== ZMO1404 RNA polymerase, sigma-24 subunit, ECF subfamily in Zymomonas mobilis ==

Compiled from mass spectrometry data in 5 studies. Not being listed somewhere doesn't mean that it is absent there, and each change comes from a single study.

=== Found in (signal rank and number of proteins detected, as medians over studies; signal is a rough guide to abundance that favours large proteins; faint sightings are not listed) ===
cultured cells | #760 of 1500 (5 studies, 610 to 880)

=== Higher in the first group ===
cellobiose-adapted growth vs glucose growth — extracellular fraction (culture supernatant) of Zymomonas mobilis ZM4 expressing Caulobacter crescentus glycosyl hydrolase GH3 — 1.9x (n=3)
sucrose-adapted growth vs glucose growth — extracellular fraction (culture supernatant) of Zymomonas mobilis ZM4 expressing Caulobacter crescentus glycosyl hydrolase GH3 — 2x (n=3)